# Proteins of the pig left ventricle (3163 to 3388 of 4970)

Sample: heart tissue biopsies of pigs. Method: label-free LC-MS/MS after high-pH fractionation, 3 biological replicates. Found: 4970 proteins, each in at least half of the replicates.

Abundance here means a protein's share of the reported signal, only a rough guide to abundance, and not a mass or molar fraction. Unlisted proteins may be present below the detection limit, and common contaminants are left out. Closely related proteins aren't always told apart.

Rank	Gene	Protein	Abundance (ppm)	Detected in
3163	DNAJB5	DnaJ (Hsp40) homolog, subfamily B, member 5	9.7	3/3
3164	ENSSSCG00000024995	ubiquinol-cytochrome c reductase complex assembly factor 3	9.7	3/3
3165	CST3	Sus scrofa cystatin C (CST3), mRNA.	9.7	3/3
3166	RTN4	Sus scrofa reticulon 4 (RTN4), mRNA.	9.7	3/3
3167	VPS28	vacuolar protein sorting 28 homolog (S. cerevisiae)	9.7	3/3
3168	HARS2	histidyl-tRNA synthetase 2, mitochondrial	9.7	3/3
3169	PRRC1	Uncharacterized protein	9.7	3/3
3170	EMC7	Sus scrofa chromosome 15 open reading frame 24 ortholog (C7H15orf24), mRNA.	9.7	3/3
3171	EML3	echinoderm microtubule associated protein like 3	9.7	3/3
3172	ITSN2	intersectin 2	9.7	3/3
3173	CPD	carboxypeptidase D	9.7	3/3
3174	HIP1R	huntingtin interacting protein 1 related	9.6	3/3
3175	ZFR		9.6	3/3
3176	NUBP2	nucleotide binding protein 2	9.6	3/3
3177	TBC1D4		9.6	3/3
3178	IK	WD repeat domain 55	9.6	3/3
3179	TRIM47	tripartite motif containing 47	9.6	3/3
3180	FAM3C	family with sequence similarity 3, member C	9.6	3/3
3181	RETSAT	All-trans-retinol 13,14-reductase	9.6	3/3
3182	TBC1D17	TBC1 domain family, member 17	9.6	3/3
3183	PREPL	prolyl endopeptidase-like	9.5	3/3
3184	SAP18	Sin3A-associated protein, 18kDa	9.5	3/3
3185	BAG5_tv3	BCL2-associated athanogene 5	9.5	3/3
3186	ENSSSCG00000017148	Uncharacterized protein	9.5	3/3
3187	ENSSSCG00000013651	ferredoxin 1-like	9.5	3/3
3188	RIC8A	RIC8 guanine nucleotide exchange factor A	9.4	3/3
3189	HEBP2	heme binding protein 2	9.4	2/3
3190	SCAMP2	secretory carrier membrane protein 2	9.4	3/3
3191	GOSR1	golgi SNAP receptor complex member 1	9.4	3/3
3192	ARG1	Arginase-1	9.4	3/3
3193	LACE1	Uncharacterized protein	9.4	3/3
3194	RCC2	regulator of chromosome condensation 2	9.4	3/3
3195	EHBP1	Uncharacterized protein	9.4	3/3
3196	PKIG	cAMP-dependent protein kinase inhibitor gamma	9.4	3/3
3197	ENSSSCG00000014623	Uncharacterized protein	9.3	3/3
3198	FBN2	Uncharacterized protein	9.3	3/3
3199	ENSSSCG00000026701	phosphatase, orphan 1	9.3	3/3
3200	LOC396626	mitochondrial ribosomal protein L32	9.3	3/3
3201	RUVBL1	Uncharacterized protein	9.3	2/3
3202	GNG11	guanine nucleotide binding protein (G protein), gamma 11	9.3	2/3
3203	CUL7	cullin 7	9.3	2/3
3204	RBP1	retinol binding protein 1, cellular	9.3	3/3
3205	LAMTOR4	late endosomal/lysosomal adaptor, MAPK and MTOR activator 4	9.3	3/3
3206	TJP2	tight junction protein 2	9.3	3/3
3207	RAPGEF2	Rap guanine nucleotide exchange factor (GEF) 2	9.2	3/3
3208	EMC2	ER membrane protein complex subunit 2	9.2	3/3
3209	PGLYRP2	peptidoglycan recognition protein 2	9.2	3/3
3210	MGST3	Sus scrofa microsomal glutathione S-transferase 3 (MGST3), mRNA.	9.2	3/3
3211	ENSSSCG00000022053	Uncharacterized protein	9.2	3/3
3212	ENSSSCG00000029003	Uncharacterized protein	9.2	2/3
3213	FCHO2	FCH domain only 2	9.2	3/3
3214	BCAS2	Sus scrofa breast carcinoma amplified sequence 2 (BCAS2), mRNA.	9.2	3/3
3215	ENSSSCG00000028150	LSM12 homolog (S. cerevisiae)	9.2	2/3
3216	UFSP2	UFM1-specific peptidase 2	9.2	3/3
3217	MAPK9	mitogen-activated protein kinase 9	9.2	3/3
3218	ENSSSCG00000006109	family with sequence similarity 92, member A1	9.2	3/3
3219	TRAPPC11	trafficking protein particle complex 11	9.1	3/3
3220	SELRC1	cytochrome c oxidase assembly factor 7 (putative)	9.1	3/3
3221	AP4E1		9.1	2/3
3222	IVNS1ABP	influenza virus NS1A binding protein	9.1	3/3
3223	SOD3	superoxide dismutase 3, extracellular	9.1	3/3
3224	VCPIP1		9.1	3/3
3225	MTPAP	Uncharacterized protein	9.1	3/3
3226	TWF1	twinfilin actin-binding protein 1	9.1	3/3
3227	UBE2L6	Ubiquitin-conjugating enzyme E2L 6	9.1	3/3
3228	OAS2	2-5-oligoadenylate synthetase 2, 69/71kDa	9.1	3/3
3229	NUDT6	nudix (nucleoside diphosphate linked moiety X)-type motif 6	9.1	3/3
3230	ENSSSCG00000025738	Uncharacterized protein	9.1	3/3
3231	ENSSSCG00000000710	Uncharacterized protein	9.1	2/3
3232	ICAM1	Sus scrofa intercellular adhesion molecule-1 (ICAM-1), mRNA.	9.1	3/3
3233	ENSSSCG00000000243	Platelet factor 4	9	3/3
3234	ENSSSCG00000023748	family with sequence similarity 96, member B	9	3/3
3235	CSTF2	cleavage stimulation factor, 3 pre-RNA, subunit 2, 64kDa	9	3/3
3236	CALCOCO2	calcium binding and coiled-coil domain 2	9	3/3
3237	SMARCD3	SWI/SNF related, matrix associated, actin dependent regulator of chromatin, subfamily d, member 3	9	3/3
3238	ENSSSCG00000022439		9	2/3
3239	CTDP1	Uncharacterized protein	9	3/3
3240	FAM185A	family with sequence similarity 185, member A	8.9	3/3
3241	GOLGA5	golgin A5	8.9	3/3
3242	TSC2	tuberous sclerosis 2	8.9	3/3
3243	ENSSSCG00000005210	Uncharacterized protein	8.9	2/3
3244	ENSSSCG00000026631	solute carrier family 25 (mitochondrial carrier	8.9	3/3
3245	AIF1	Sus scrofa allograft inflammatory factor 1 (AIF1), mRNA.	8.9	3/3
3246	STT3A	STT3A, subunit of the oligosaccharyltransferase complex (catalytic)	8.9	3/3
3247	ENSSSCG00000013277	tumor protein p53 inducible protein 11	8.9	3/3
3248	PLXND1	plexin D1	8.8	3/3
3249	EIF1B	Eukaryotic translation initiation factor 1b	8.8	3/3
3250	CTNNA3	catenin (cadherin-associated protein), alpha 3	8.8	3/3
3251	RBM10	RNA binding motif protein 10	8.8	3/3
3252	SMAD2	mothers against decapentaplegic homolog 3	8.8	3/3
3253	DYNC1I1	dynein, cytoplasmic 1, intermediate chain 1	8.8	3/3
3254	KANK1	Uncharacterized protein	8.8	3/3
3255	ARHGAP5	Uncharacterized protein	8.8	3/3
3256	NUP43	nucleoporin 43kDa	8.8	3/3
3257	ASH2L	ash2 (absent, small, or homeotic)-like (Drosophila)	8.7	3/3
3258	XRCC1	X-ray repair complementing defective repair in Chinese hamster cells 1	8.7	3/3
3259	CLSTN1	Uncharacterized protein	8.7	2/3
3260	UBR3	Uncharacterized protein	8.7	3/3
3261	SPG7	Uncharacterized protein	8.7	3/3
3262	ELOA		8.7	3/3
3263	ATP6V1G1		8.7	2/3
3264	LUZP1	leucine zipper protein 1	8.7	3/3
3265	TUBGCP2	tubulin, gamma complex associated protein 2	8.7	3/3
3266	WDR91	WD repeat domain 91	8.7	3/3
3267	SCPEP1	serine carboxypeptidase 1	8.7	3/3
3268	NELFB	negative elongation factor complex member B	8.7	2/3
3269	COL5A1	collagen, type V, alpha 1	8.7	3/3
3270	SHC1	SHC (Src homology 2 domain containing) transforming protein 1	8.7	3/3
3271	DHX29		8.7	3/3
3272	FARP1	Uncharacterized protein	8.6	3/3
3273	UBAP2	ubiquitin associated protein 2	8.6	3/3
3274	TAF7	TAF7 RNA polymerase II, TATA box binding protein (TBP)-associated factor, 55kDa	8.6	3/3
3275	FAM45A	family with sequence similarity 45, member A	8.6	3/3
3276	ENSSSCG00000026230	Uncharacterized protein	8.6	3/3
3277	ENSSSCG00000007031	polymerase (DNA directed), beta	8.6	3/3
3278	MSRA	methionine sulfoxide reductase A	8.6	3/3
3279	DNASE2	deoxyribonuclease II, lysosomal	8.6	3/3
3280	DNAJB1	Sus scrofa DnaJ (Hsp40) homolog, subfamily B, member 1 (DNAJB1), mRNA.	8.6	3/3
3281	BAIAP2	BAI1-associated protein 2	8.6	2/3
3282	MICU2	mitochondrial calcium uptake 2	8.6	2/3
3283	SRSF5	serine/arginine-rich splicing factor 5	8.6	3/3
3284	TTC7B	Uncharacterized protein	8.6	3/3
3285	C1orf27	chromosome 1 open reading frame 27	8.6	3/3
3286	ARIH2	ariadne RBR E3 ubiquitin protein ligase 2	8.6	3/3
3287	TRIM63	tripartite motif containing 63, E3 ubiquitin protein ligase	8.5	3/3
3288	ENSSSCG00000016544	Uncharacterized protein	8.5	3/3
3289	ENSSSCG00000028971	Uncharacterized protein	8.5	3/3
3290	ENSSSCG00000028476	Peptidyl-prolyl cis-trans isomerase	8.5	2/3
3291	USP8	ubiquitin specific peptidase 8	8.5	3/3
3292	PAIP1	poly(A) binding protein interacting protein 1	8.5	3/3
3293	COX7A2	Sus scrofa COX7A2 protein (COX7A2), mRNA.	8.5	3/3
3294	ATP6V1G2	V-type proton ATPase subunit G 2	8.5	3/3
3295	ENSSSCG00000027421	eukaryotic translation initiation factor 5	8.5	3/3
3296	C1R	complement component 1, r subcomponent	8.5	3/3
3297	STX17	syntaxin 17	8.5	3/3
3298	ENSSSCG00000027446	Sus scrofa ring finger protein 181 (RNF181), mRNA.	8.5	3/3
3299	TUBGCP3	tubulin, gamma complex associated protein 3	8.5	3/3
3300	TRAK1	trafficking protein, kinesin binding 1	8.5	3/3
3301	GVIN1	Uncharacterized protein	8.5	3/3
3302	TXNIP	Sus scrofa thioredoxin interacting protein (TXNIP), mRNA.	8.4	3/3
3303	EARS2	glutamyl-tRNA synthetase 2, mitochondrial	8.4	3/3
3304	NUDT5	Uncharacterized protein	8.4	3/3
3305	RAP1GDS1	RAP1, GTP-GDP dissociation stimulator 1	8.4	3/3
3306	C8G	Sus scrofa complement component C8G (LOC100037955), mRNA.	8.4	2/3
3307	ENSSSCG00000017984	Uncharacterized protein	8.4	3/3
3308	COMMD10	COMM domain containing 10	8.4	3/3
3309	SNCA	Sus scrofa synuclein, alpha (non A4 component of amyloid precursor) (SNCA), mRNA.	8.4	3/3
3310	MUL1	mitochondrial E3 ubiquitin protein ligase 1	8.4	3/3
3311	ELAC2	elaC ribonuclease Z 2	8.4	3/3
3312	RAVER1	Uncharacterized protein	8.4	3/3
3313	NOP58	NOP58 ribonucleoprotein	8.4	3/3
3314	DIS3	DIS3 exosome endoribonuclease and 3-5 exoribonuclease	8.4	3/3
3315	MAST4	Uncharacterized protein	8.3	3/3
3316	F11R	Sus scrofa F11 receptor (F11R), mRNA.	8.3	3/3
3317	DAB2	Dab, mitogen-responsive phosphoprotein, homolog 2 (Drosophila)	8.3	3/3
3318	VPS4B	vacuolar protein sorting 4 homolog B (S. cerevisiae)	8.3	3/3
3319	NUMB	Uncharacterized protein	8.3	3/3
3320	POLR2C	polymerase (RNA) II (DNA directed) polypeptide C, 33kDa	8.3	3/3
3321	RNF214	ring finger protein 214	8.3	3/3
3322	PVR	poliovirus receptor	8.3	3/3
3323	IRF2BPL	interferon regulatory factor 2 binding protein-like	8.3	3/3
3324	TECRL	trans-2,3-enoyl-CoA reductase-like	8.3	3/3
3325	OSBPL9	oxysterol binding protein-like 9	8.2	3/3
3326	ENSSSCG00000027919		8.2	3/3
3327	BLNK	B-cell linker	8.2	2/3
3328	MTMR9	myotubularin related protein 9	8.2	3/3
3329	SEC23B	Sec23 homolog B (S. cerevisiae)	8.2	3/3
3330	GEMIN5	gem (nuclear organelle) associated protein 5	8.2	3/3
3331	ENSSSCG00000026703		8.2	3/3
3332	ENSSSCG00000022389	tubulin polymerization promoting protein	8.2	3/3
3333	ENSSSCG00000022165	Uncharacterized protein	8.2	2/3
3334	KIF13A	Uncharacterized protein	8.2	3/3
3335	GALK2	galactokinase 2	8.2	3/3
3336	FES	FES proto-oncogene, tyrosine kinase	8.2	3/3
3337	ENSSSCG00000010236	HECT and RLD domain containing E3 ubiquitin protein ligase 4	8.1	3/3
3338	SF3B4	splicing factor 3b, subunit 4, 49kDa	8.1	3/3
3339	ENSSSCG00000002725		8.1	3/3
3340	PLRG1	Uncharacterized protein	8.1	2/3
3341	GATD1	Parkinson disease 7 domain containing 1	8.1	3/3
3342	ENTPD1	ectonucleoside triphosphate diphosphohydrolase 1	8.1	3/3
3343	POLR2I	Sus scrofa polymerase (RNA) II (DNA directed) polypeptide I, 14.5kDa (POLR2I), transcript variant 1, mRNA.	8.1	3/3
3344	HDDC3	HD domain containing 3	8.1	3/3
3345	ARL6	ADP-ribosylation factor-like 6	8.1	3/3
3346	COMMD1	copper metabolism (Murr1) domain containing 1	8.1	3/3
3347	HABP4	hyaluronan binding protein 4	8.1	3/3
3348	ENSSSCG00000029294	heat shock factor binding protein 1	8.1	2/3
3349	ENSSSCG00000027677	ABI family, member 3	8.1	3/3
3350	ENSSSCG00000023369	methionine sulfoxide reductase B1	8	3/3
3351	NEK6	Serine/threonine-protein kinase Nek6	8	3/3
3352	TMED4	transmembrane emp24 protein transport domain containing 4	8	3/3
3353	C11orf68	chromosome 11 open reading frame 68	8	3/3
3354	ITSN1	intersectin 1 (SH3 domain protein)	8	3/3
3355	FERMT3	fermitin family member 3	8	3/3
3356	APBB2	amyloid beta (A4) precursor protein-binding, family B, member 2	8	2/3
3357	MICAL3	microtubule associated monooxygenase, calponin and LIM domain containing 3	8	3/3
3358	THOC7	THO complex 7 homolog (Drosophila)	8	3/3
3359	RENBP	renin binding protein	8	3/3
3360	HSPA4L	heat shock 70kDa protein 4-like	8	3/3
3361	REPS1	RALBP1 associated Eps domain containing 1	7.9	3/3
3362	DPH5	diphthamide biosynthesis 5	7.9	3/3
3363	ENSSSCG00000011290	HIG1 hypoxia inducible domain family, member 1A	7.9	3/3
3364	SCFD2	Uncharacterized protein	7.9	2/3
3365	TRIM2	Uncharacterized protein	7.9	3/3
3366	KIF1B	kinesin family member 1B	7.9	3/3
3367	ENSSSCG00000004386	Uncharacterized protein	7.9	3/3
3368	CDC42BPA	CDC42 binding protein kinase alpha (DMPK-like)	7.9	2/3
3369	PHI-1	Sus scrofa ubiquitous PKC-potentiated PP1 inhibitor (PHI-1), mRNA.	7.9	3/3
3370	BLOC1S1	Uncharacterized protein	7.9	3/3
3371	ZDHHC5	zinc finger, DHHC-type containing 5	7.9	3/3
3372	TSC1	Uncharacterized protein	7.9	3/3
3373	FBXO7	Sus scrofa F-box protein 7 (FBXO7), mRNA.	7.9	3/3
3374	FAM49A	family with sequence similarity 49, member A	7.9	3/3
3375	MATN2	matrilin 2	7.9	3/3
3376	ENOSF1	enolase superfamily member 1	7.9	3/3
3377	MRAS	muscle RAS oncogene homolog	7.9	3/3
3378	LOC606742	centrin, EF-hand protein, 2	7.8	3/3
3379	SPATA5	spermatogenesis associated 5	7.8	3/3
3380	LARP4B	La ribonucleoprotein domain family, member 4B	7.8	3/3
3381	TES	testis derived transcript (3 LIM domains)	7.8	3/3
3382	VPS33A	Sus scrofa vacuolar protein sorting 33 homolog A (S. cerevisiae) (VPS33A), mRNA.	7.8	3/3
3383	HTT	Sus scrofa huntingtin (HDH), mRNA.	7.8	2/3
3384	S100A4	S100 calcium binding protein A4	7.8	3/3
3385	GMDS	GDP-mannose 4,6-dehydratase	7.8	2/3
3386	DIP2C	Uncharacterized protein	7.8	3/3
3387	STXBP6	Syntaxin-binding protein 6	7.8	3/3
3388	GTF2F1	general transcription factor IIF, polypeptide 1, 74kDa	7.8	3/3